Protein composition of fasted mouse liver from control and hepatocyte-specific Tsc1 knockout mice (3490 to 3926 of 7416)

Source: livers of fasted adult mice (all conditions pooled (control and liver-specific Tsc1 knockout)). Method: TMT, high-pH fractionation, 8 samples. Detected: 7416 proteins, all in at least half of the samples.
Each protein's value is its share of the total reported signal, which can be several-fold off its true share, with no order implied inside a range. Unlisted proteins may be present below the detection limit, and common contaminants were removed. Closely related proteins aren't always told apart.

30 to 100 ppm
• 5730455P16Rik, Protein Njmu-R1
• Aaas, Aladin
• Aamp, Angio-associated migratory cell protein
• Abcb1a/Abcb1b, ATP-dependent translocase ABCB1
• Abcc4, ATP-binding cassette sub-family C member 4
• Abcg5, ATP-binding cassette sub-family G member 5
• Abcg8, ATP-binding cassette sub-family G member 8
• Abhd15, Protein ABHD15
• Abhd3, Phospholipase ABHD3
• Abhd5, 1-acylglycerol-3-phosphate O-acyltransferase ABHD5
• Ablim3, Actin-binding LIM protein 3
• Accs, 1-aminocyclopropane-1-carboxylate synthase-like protein 1
• Acsl3, Fatty acid CoA ligase Acsl3
• Adam10, Disintegrin and metalloproteinase domain-containing protein 10
• Adar, Double-stranded RNA-specific adenosine deaminase
• Add3, Gamma-adducin
• Adprs, ADP-ribosylhydrolase ARH3
• Agps, Alkyldihydroxyacetonephosphate synthase, peroxisomal
• Ahsa2, Activator of 90 kDa heat shock protein ATPase homolog 2
• Anp32e, Acidic leucine-rich nuclear phosphoprotein 32 family member E
• Ap1s1, AP-1 complex subunit sigma-1A
• Apoc3, Apolipoprotein C-III
• Apoo, MICOS complex subunit Mic26
• Arap1, Arf-GAP with Rho-GAP domain, ANK repeat and PH domain-containing protein 1
• Arhgef5, Rho guanine nucleotide exchange factor 5
• Arih2, E3 ubiquitin-protein ligase ARIH2
• Armh3, Armadillo-like helical domain-containing protein 3
• Arsb, Arylsulfatase B
• Atg2b, Autophagy-related protein 2 homolog B
• Atox1, Copper transport protein ATOX1
• Atp2b4, Plasma membrane calcium-transporting ATPase 4
• Atp5mc1/Atp5mc2/Atp5mc3, ATP synthase F(0) complex subunit C1, mitochondrial
• Atp6ap1, V-type proton ATPase subunit S1
• Atp9a, Probable phospholipid-transporting ATPase IIA
• B4galnt1, Beta-1,4 N-acetylgalactosaminyltransferase 1
• Babam1, BRISC and BRCA1-A complex member 1
• Bag1, BAG family molecular chaperone regulator 1
• Banf1, Barrier-to-autointegration factor
• Bco2, Carotenoid-cleaving dioxygenase, mitochondrial
• Bdh2, Dehydrogenase/reductase SDR family member 6
• Bhmt2, S-methylmethionine--homocysteine S-methyltransferase BHMT2
• Bin2, Bridging integrator 2
• Bola1, BolA-like protein 1
• Bola3, BolA-like protein 3
• Brcc3, Lys-63-specific deubiquitinase BRCC36
• Brd3, Bromodomain-containing protein 3
• Brix1, Ribosome biogenesis protein BRX1 homolog
• Btaf1, B-TFIID TATA-box binding protein associated factor 1
• Bud31, Protein BUD31 homolog
• C1galt1, Glycoprotein-N-acetylgalactosamine 3-beta-galactosyltransferase 1
• C1ra/C1rb, Complement C1r-A subcomponent
• C1rl, Complement C1r subcomponent-like protein
• C8a, Complement component C8 alpha chain
• C8g, Complement component C8 gamma chain
• Cab39l, Calcium-binding protein 39-like
• Cars2, Probable cysteine--tRNA ligase, mitochondrial
• Casp7, Caspase-7
• Cc2d1b, Coiled-coil and C2 domain-containing protein 1B
• Ccdc50, Coiled-coil domain-containing protein 50
• Cd302, CD302 antigen
• Cdc16, Cell division cycle protein 16 homolog
• Cdc40, Pre-mRNA-processing factor 17
• Cdc42ep4, Cdc42 effector protein 4
• Cdh5, Cadherin-5
• Cemip2, Cell surface hyaluronidase
• Cetn3, Centrin-3
• Cfp, Properdin
• Chchd2, Coiled-coil-helix-coiled-coil-helix domain-containing protein 2
• Chd1, Chromodomain-helicase-DNA-binding protein 1
• Chmp1b1, Charged multivesicular body protein 1B1
• Chmp5, Charged multivesicular body protein 5
• Cideb, Lipid transferase CIDEB
• Cisd2, CDGSH iron-sulfur domain-containing protein 2
• Cnot3, CCR4-NOT transcription complex subunit 3
• Cnpy3, Protein canopy homolog 3
• Cog8, Conserved oligomeric Golgi complex subunit 8
• Commd10, COMM domain-containing protein 10
• Comtd1, Catechol O-methyltransferase domain-containing protein 1
• Cops7a, COP9 signalosome complex subunit 7a
• Copz1, Coatomer subunit zeta-1
• Coq8b, Atypical kinase COQ8B, mitochondrial
• Cox7a2l, Cytochrome c oxidase subunit 7A2-like, mitochondrial
• Cpb2, Carboxypeptidase B2
• Cyb5r1, NADH-cytochrome b5 reductase 1
• Cyp3a44, Cytochrome P450 3A
• Dbr1, Lariat debranching enzyme
• Dcaf1, DDB1- and CUL4-associated factor 1
• Ddx27, Probable ATP-dependent RNA helicase DDX27
• Ddx50, ATP-dependent RNA helicase DDX50
• Ddx54, ATP-dependent RNA helicase DDX54
• Dennd10, DENN domain-containing protein 10
• Derl2, Derlin-2
• Dgat1, Diacylglycerol O-acyltransferase 1
• Dhx16, Pre-mRNA-splicing factor ATP-dependent RNA helicase DHX16
• Dhx38, Pre-mRNA-splicing factor ATP-dependent RNA helicase PRP16
• Dmxl2, DmX-like protein 2
• Dnajb2, DnaJ homolog subfamily B member 2
• Dnajc1, DnaJ homolog subfamily C member 1
• Dnajc21, DnaJ homolog subfamily C member 21
• Dock4, Dedicator of cytokinesis protein 4
• Dusp23, Dual specificity protein phosphatase 23
• Eef1e1, Eukaryotic translation elongation factor 1 epsilon-1
• Ei24, Etoposide-induced protein 2.4
• Eif2ak2, Interferon-induced, double-stranded RNA-activated protein kinase
• Eif4e2, Eukaryotic translation initiation factor 4E type 2
• Eipr1, EARP and GARP complex-interacting protein 1
• Elmo3, Engulfment and cell motility protein 3
• Elp3, Elongator complex protein 3
• Emc4, ER membrane protein complex subunit 4
• Enpp3, Ectonucleotide pyrophosphatase/phosphodiesterase family member 3
• Epdr1, Mammalian ependymin-related protein 1
• Epm2aip1, EPM2A-interacting protein 1
• Eri3, ERI1 exoribonuclease 3
• Exosc3, Exosome complex component RRP40
• Exosc6, Exosome complex component MTR3
• F13b, Coagulation factor XIII B chain
• Fadd, FAS-associated death domain protein
• Fam210b, Protein FAM210B, mitochondrial
• Fam3c, Protein FAM3C
• Fastkd2, FAST kinase domain-containing protein 2, mitochondrial
• Fcn1, Ficolin-1
• Fgd6, FYVE, RhoGEF and PH domain-containing protein 6
• Fgf1, Fibroblast growth factor 1
• Fis1, Mitochondrial fission 1 protein
• Fkbp11, Peptidyl-prolyl cis-trans isomerase FKBP11
• Fndc3b, Fibronectin type III domain-containing protein 3B
• Fyttd1, UAP56-interacting factor
• Gatad2b, Transcriptional repressor p66-beta
• Gdpgp1, GDP-D-glucose phosphorylase 1
• Gga2, ADP-ribosylation factor-binding protein GGA2
• Ghdc, GH3 domain-containing protein
• Gimap8, GTPase IMAP family member 8
• Gipc1, PDZ domain-containing protein GIPC1
• Git2, ARF GTPase-activating protein GIT2
• Gla, Alpha-galactosidase A
• Glrx5, Glutaredoxin-related protein 5, mitochondrial
• Gna12, Guanine nucleotide-binding protein subunit alpha-12
• Gopc, Golgi-associated PDZ and coiled-coil motif-containing protein
• Gorasp1, Golgi reassembly-stacking protein 1
• Gpat4, Glycerol-3-phosphate acyltransferase 4
• Gpkow, G-patch domain and KOW motifs-containing protein
• Gpx7, Glutathione peroxidase 7
• Grb14, Growth factor receptor-bound protein 14
• Grk2, Beta-adrenergic receptor kinase 1
• Gstp3, Glutathione S-transferase
• Guf1, Translation factor Guf1, mitochondrial
• H2-Q7/H2-Q9, H-2 class I histocompatibility antigen, Q7 alpha chain
• Hao2, 2-Hydroxyacid oxidase 2
• Hars2, Histidine--tRNA ligase, mitochondrial
• Hax1, HCLS1-associated protein X-1
• Hdgfl2, Hepatoma-derived growth factor-related protein 2
• Hdhd2, Haloacid dehalogenase-like hydrolase domain-containing protein 2
• Hgfac, Hepatocyte growth factor activator serine protease
• Hkdc1, Hexokinase HKDC1
• Hmgn2, Non-histone chromosomal protein HMG-17
• Homer2, Homer protein homolog 2
• Hook2, Protein Hook homolog 2
• Hsdl1, Inactive hydroxysteroid dehydrogenase-like protein 1
• Hspa13, Heat shock 70 kDa protein 13
• Hspbp1, Hsp70-binding protein 1
• Icam1, Intercellular adhesion molecule 1
• Igf2bp2, Insulin-like growth factor 2 mRNA-binding protein 2
• Igfals, Insulin-like growth factor-binding protein complex acid labile subunit
• Igfbp7, Insulin-like growth factor-binding protein 7
• Igkv1-110, Ig kappa chain V-II region 26-10
• Ikbkg, NF-kappa-B essential modulator
• Ilrun, Protein ILRUN
• Irgm2, Immunity-related GTPase family M protein 2
• Irgq, Immunity-related GTPase family Q protein
• Isoc2b, Isochorismatase domain-containing protein 2B
• Isy1, Pre-mRNA-splicing factor ISY1 homolog
• Jpt2, Jupiter microtubule associated homolog 2
• Klc1, Kinesin light chain 1
• Klhl25, Kelch-like protein 25
• Lamb1, Laminin subunit beta-1
• Lamp2, Lysosome-associated membrane glycoprotein 2
• Lclat1, Lysocardiolipin acyltransferase 1
• Ldlrap1, Low density lipoprotein receptor adapter protein 1
• Lias, Lipoyl synthase, mitochondrial
• Lipt1, Lipoyl amidotransferase LIPT1, mitochondrial
• Lmod1, Leiomodin-1
• Lnpk, Endoplasmic reticulum junction formation protein lunapark
• Lrrc41, Leucine-rich repeat-containing protein 41
• Lrrc8a, Volume-regulated anion channel subunit LRRC8A
• Lrrfip2, Leucine-rich repeat flightless-interacting protein 2
• Lsm12, Protein LSM12
• Lsm2, U6 snRNA-associated Sm-like protein LSm2
• Lsp1, Lymphocyte-specific protein 1
• Luc7l, Putative RNA-binding protein Luc7-like 1
• Magi3, Membrane-associated guanylate kinase, WW and PDZ domain-containing protein 3
• Maip1, m-AAA protease-interacting protein 1, mitochondrial
• Map3k4, Mitogen-activated protein kinase kinase kinase 4
• Map7d1, MAP7 domain containing 1
• Mapre2, Microtubule-associated protein RP/EB family member 2
• Marchf5, E3 ubiquitin-protein ligase MARCHF5
• Marcks, Myristoylated alanine-rich C-kinase substrate
• Mbl1, Mannose-binding protein A
• Mblac2, Acyl-coenzyme A thioesterase MBLAC2
• Mcmbp, Mini-chromosome maintenance complex-binding protein
• Metap1d, Methionine aminopeptidase 1D, mitochondrial
• Mgst3, Glutathione S-transferase 3, mitochondrial
• Minpp1, Multiple inositol polyphosphate phosphatase 1
• Mlxipl, Carbohydrate-responsive element-binding protein
• Mob4, MOB-like protein phocein
• Mocs2, Molybdopterin synthase catalytic subunit
• Morf4l1, Mortality factor 4-like protein 1
• Mpo, Myeloperoxidase
• Mrpl40, Large ribosomal subunit protein mL40
• Mrpl50, Large ribosomal subunit protein mL50
• Mrpl53, Large ribosomal subunit protein mL53
• Mrpl54, Large ribosomal subunit protein mL54
• Mrps2, Small ribosomal subunit protein uS2m
• Mrps6, Small ribosomal subunit protein bS6m
• Mrps7, Small ribosomal subunit protein uS7m
• Msrb1, Methionine-R-sulfoxide reductase B1
• Mtfr1, Mitochondrial fission regulator 1
• Mthfs, 5-formyltetrahydrofolate cyclo-ligase
• Mtmr6, Phosphatidylinositol-3,5-bisphosphate 3-phosphatase MTMR6
• Mtr, Methionine synthase
• Mul1, Mitochondrial ubiquitin ligase activator of NFKB 1
• Myorg, Myogenesis-regulating glycosidase
• Naalad2, N-acetylated-alpha-linked acidic dipeptidase 2
• Nanp, N-acylneuraminate-9-phosphatase
• Nasp, Nuclear autoantigenic sperm protein
• Nav2, Neuron navigator 2
• Nbeal1, Neurobeachin like 1
• Ncor1, Nuclear receptor corepressor 1
• Nectin2, Nectin-2
• Nek7, Serine/threonine-protein kinase Nek7
• Nelfb, Negative elongation factor B
• Nfkb1, Nuclear factor NF-kappa-B p105 subunit
• Ngp, Neutrophilic granule protein
• Niban2, Protein Niban 2
• Nmnat1, Nicotinamide/nicotinic acid mononucleotide adenylyltransferase 1
• Nmt2, Glycylpeptide N-tetradecanoyltransferase 2
• Nnmt, Nicotinamide N-methyltransferase
• Nrbp1, Nuclear receptor-binding protein
• Nt5dc3, 5'-nucleotidase domain-containing protein 3
• Nucb2, Nucleobindin-2
• Nudt2, Bis(5'-nucleosyl)-tetraphosphatase [asymmetrical]
• Nup188, Nucleoporin NUP188
• Nutf2, Nuclear transport factor 2
• Nvl, Nuclear valosin-containing protein-like
• Oard1, ADP-ribose glycohydrolase OARD1
• Oasl1, 2'-5'-oligoadenylate synthase-like protein 1
• Pacs1, Phosphofurin acidic cluster sorting protein 1
• Paf1, RNA polymerase II-associated factor 1 homolog
• Pafah1b3, Platelet-activating factor acetylhydrolase IB subunit alpha1
• Pakap, PALM2-AKAP2 fusion protein
• Paox, Peroxisomal N(1)-acetyl-spermine/spermidine oxidase
• Papss1, Bifunctional 3'-phosphoadenosine 5'-phosphosulfate synthase 1
• Paqr9, Membrane progesterone receptor epsilon
• Paxbp1, PAX3- and PAX7-binding protein 1
• Pbdc1, Protein PBDC1
• Pcna, Proliferating cell nuclear antigen
• Pdcd2, Programmed cell death protein 2
• Pea15, Astrocytic phosphoprotein PEA-15
• Pef1, Peflin
• Pelp1, Proline-, glutamic acid- and leucine-rich protein 1
• Pex11g, Peroxisomal membrane protein 11C
• Pex26, Peroxisome assembly protein 26
• Pfdn5, Prefoldin subunit 5
• Pfkp, ATP-dependent 6-phosphofructokinase, platelet type
• Pggt1b, Geranylgeranyl transferase type-1 subunit beta
• Pi4k2a, Phosphatidylinositol 4-kinase type 2-alpha
• Pigk, GPI-anchor transamidase
• Pigs, GPI-anchor transamidase component PIGS
• Pigt, GPI-anchor transamidase component PIGT
• Pkn1, Serine/threonine-protein kinase N1
• Poglut1, Protein O-glucosyltransferase 1
• Ppp2r1b, Serine/threonine-protein phosphatase 2A 65 kDa regulatory subunit A beta isoform
• Ppp4c, Serine/threonine-protein phosphatase 4 catalytic subunit
• Pqbp1, Polyglutamine-binding protein 1
• Prex1, Phosphatidylinositol 3,4,5-trisphosphate-dependent Rac exchanger 1 protein
• Prkaa1, 5'-AMP-activated protein kinase catalytic subunit alpha-1
• Prkcd, Protein kinase C delta type
• Prkdc, DNA-dependent protein kinase catalytic subunit
• Prorsd1, Prolyl-tRNA synthetase associated domain-containing protein 1
• Prps1, Ribose-phosphate pyrophosphokinase 1
• Psat1, Phosphoserine aminotransferase
• Psd3, PH and SEC7 domain-containing protein 3
• Pten, Phosphatidylinositol 3,4,5-trisphosphate 3-phosphatase and dual-specificity protein phosphatase PTEN
• Ptgis, Prostacyclin synthase
• Ptpn12, Tyrosine-protein phosphatase non-receptor type 12
• Ptpn2, Tyrosine-protein phosphatase non-receptor type 2
• Pttg1ip, Pituitary tumor-transforming gene 1 protein-interacting protein
• Pum3, Pumilio homolog 3
• Pwp1, Periodic tryptophan protein 1 homolog
• Pxk, PX domain-containing protein kinase-like protein
• Pycard, Apoptosis-associated speck-like protein containing a CARD
• Pygm, Glycogen phosphorylase, muscle form
• Q3TQI7, Splicing factor C9orf78 homolog
• Q5EBG8, Uncharacterized protein C1orf50 homolog
• Rabep2, Rab GTPase-binding effector protein 2
• Rabgap1, Rab GTPase-activating protein 1
• Ralgapb, Ral GTPase-activating protein subunit beta
• Rasal2, RAS protein activator like 2
• Rbbp5, Retinoblastoma-binding protein 5
• Rbm8a, RNA-binding protein 8A
• Rbpms2, RNA-binding protein with multiple splicing 2
• Reps1, RalBP1-associated Eps domain-containing protein 1
• Reps2, RalBP1-associated Eps domain-containing protein 2
• Rexo4, RNA exonuclease 4
• Rfk, Riboflavin kinase
• Rida, 2-iminobutanoate/2-iminopropanoate deaminase
• Rint1, RAD50-interacting protein 1
• Riox2, Ribosomal oxygenase 2
• Rnase4, Ribonuclease 4
• Rpf2, Ribosome production factor 2 homolog
• Rps25, Small ribosomal subunit protein eS25
• Rps29, Small ribosomal subunit protein uS14
• Rps6kb2, Ribosomal protein S6 kinase beta-2
• Rrp9, U3 small nucleolar RNA-interacting protein 2
• Rrs1, Ribosome biogenesis regulatory protein homolog
• Rtf2, Replication termination factor 2
• Rtn3, Reticulon-3
• S100a11, Protein S100-A11
• S2bpcox16, Cytochrome c oxidase assembly protein COX16 homolog, mitochondrial
• Sdc1, Syndecan-1
• Sdf2l1, Stromal cell-derived factor 2-like protein 1
• Sdhd, Succinate dehydrogenase [ubiquinone] cytochrome b small subunit, mitochondrial
• Sdr39u1, Epimerase family protein SDR39U1
• Sec61g, Protein transport protein Sec61 subunit gamma
• Selenot, Thioredoxin reductase-like selenoprotein T
• Sema4g, Semaphorin-4G
• Serpinb8, Serpin B8
• Sfn, 14-3-3 protein sigma
• Sgsh, Heparan N-sulfatase
• Sgta, Small glutamine-rich tetratricopeptide repeat-containing protein alpha
• Sh3glb2, Endophilin-B2
• Shc1, SHC-transforming protein 1
• Siglec1, Sialoadhesin
• Sigmar1, Sigma non-opioid intracellular receptor 1
• Sipa1, Signal-induced proliferation-associated protein 1
• Slc22a30, Solute carrier family 22, member 30
• Slc25a46, Mitochondrial outer membrane protein SLC25A46
• Slc38a10, Solute carrier family 38 member 10
• Slc39a14, Metal cation symporter ZIP14
• Slc44a2, Choline transporter-like protein 2
• Slc4a1ap, Solute carrier family 4 (anion exchanger), member 1, adaptor protein
• Slc6a12, Sodium- and chloride-dependent betaine transporter
• Slc6a13, Sodium- and chloride-dependent GABA transporter 2
• Smap, Small acidic protein
• Smap1, Stromal membrane-associated protein 1
• Smarca2, SWI/SNF-related matrix-associated actin-dependent regulator of chromatin subfamily A member 2
• Smndc1, Survival of motor neuron-related-splicing factor 30
• Smpd1, Sphingomyelin phosphodiesterase
• Snca, Alpha-synuclein
• Snf8, Vacuolar-sorting protein SNF8
• Snrpc, U1 small nuclear ribonucleoprotein C
• Sod3, Extracellular superoxide dismutase [Cu-Zn]
• Spryd7, SPRY domain-containing protein 7
• Sqle, Squalene monooxygenase
• Srgap2, SLIT-ROBO Rho GTPase-activating protein 2
• Srp19, Signal recognition particle 19 kDa protein
• Srp9, Signal recognition particle 9 kDa protein
• Srpk1, SRSF protein kinase 1
• Srsf10, Serine/arginine-rich splicing factor 10
• Srsf4, Serine/arginine-rich splicing factor 4
• Ssr1, Translocon-associated protein subunit alpha
• Ssr4, Translocon-associated protein subunit delta
• Stam2, Signal transducing adapter molecule 2
• Stk3, Serine/threonine-protein kinase 3
• Stom, Stomatin
• Strn3, Striatin-3
• Stx12, Syntaxin-12
• Stx8, Syntaxin-8
• Stxbp1, Syntaxin-binding protein 1
• Sult2a2, Sulfotransferase 2A2
• Sult2a5, Sulfotransferase
• Syne1, Nesprin-1
• Taok1, Serine/threonine-protein kinase TAO1
• Tbc1d17, TBC1 domain family member 17
• Tbc1d22a, TBC1 domain family member 22A
• Tbcc, Tubulin-specific chaperone C
• Tbl1x, F-box-like/WD repeat-containing protein TBL1X
• Tes, Testin
• Tex10, Testis-expressed protein 10
• Tex264, Testis-expressed protein 264 homolog
• Timm8a1, Mitochondrial import inner membrane translocase subunit Tim8 A
• Tk2, Thymidine kinase 2, mitochondrial
• Tm7sf3, Transmembrane 7 superfamily member 3
• Tmem205, Transmembrane protein 205
• Tmem38b, Trimeric intracellular cation channel type B
• Tmem87a, Transmembrane protein 87A
• Tmem97, Sigma intracellular receptor 2
• Tmx2, Thioredoxin-related transmembrane protein 2
• Tnrc6b, Trinucleotide repeat-containing gene 6B protein
• Tom1, Target of Myb1 membrane trafficking protein
• Tor1a, Torsin-1A
• Tp53bp2, Apoptosis-stimulating of p53 protein 2
• Tpk1, Thiamine pyrophosphokinase 1
• Tradd, Tumor necrosis factor receptor type 1-associated DEATH domain protein
• Tram1, Translocating chain-associated membrane protein 1
• Trappc1, Trafficking protein particle complex subunit 1
• Trappc12, Trafficking protein particle complex subunit 12
• Trappc4, Trafficking protein particle complex subunit 4
• Trappc5, Trafficking protein particle complex subunit 5
• Trappc6b, Trafficking protein particle complex subunit 6B
• Trmt5, tRNA (guanine(37)-N(1))-methyltransferase
• Tspo, Translocator protein
• Tstd3, Thiosulfate sulfurtransferase/rhodanese-like domain-containing protein 3
• Tuba8, Tubulin alpha-8 chain
• Tubb1, Tubulin beta-1 chain
• Txndc17, Thioredoxin domain-containing protein 17
• Txndc9, Thioredoxin domain-containing protein 9
• Txnl4a, Thioredoxin-like protein 4A
• Tyw1, S-adenosyl-L-methionine-dependent tRNA 4-demethylwyosine synthase TYW1
• Ube2o, (E3-independent) E2 ubiquitin-conjugating enzyme UBE2O
• Ube2z, Ubiquitin-conjugating enzyme E2 Z
• Ubl4a, Ubiquitin-like protein 4A
• Ubl5, Ubiquitin-like protein 5
• Ublcp1, Ubiquitin-like domain-containing CTD phosphatase 1
• Ubp1, Upstream-binding protein 1
• Ubqln4, Ubiquilin-4
• Ubxn7, UBX domain-containing protein 7
• Uevld, Ubiquitin-conjugating enzyme E2 variant 3
• Ufm1, Ubiquitin-fold modifier 1
• Usp16, Ubiquitin carboxyl-terminal hydrolase 16
• Usp25, Ubiquitin carboxyl-terminal hydrolase 25
• Utp15, U3 small nucleolar RNA-associated protein 15 homolog
• Vamp3, Vesicle-associated membrane protein 3
• Vav1, Proto-oncogene vav
• Vrk1, Serine/threonine-protein kinase VRK1
• Vta1, Vacuolar protein sorting-associated protein VTA1 homolog
• Wdr46, WD repeat-containing protein 46
• Wdr7, WD repeat-containing protein 7
• Wdr82, WD repeat-containing protein 82
• Wdr89, WD repeat-containing protein 89
• Ythdc2, 3'-5' RNA helicase YTHDC2
• Zbtb20, Zinc finger and BTB domain-containing protein 20
• Zbtb8os, Protein archease
• Zfyve26, Zinc finger FYVE domain-containing protein 26
• Zhx2, Zinc fingers and homeoboxes protein 2
• Znf330, Zinc finger protein 330
• Znf622, Cytoplasmic 60S subunit biogenesis factor ZNF622
• Zswim8, Zinc finger SWIM domain-containing protein 8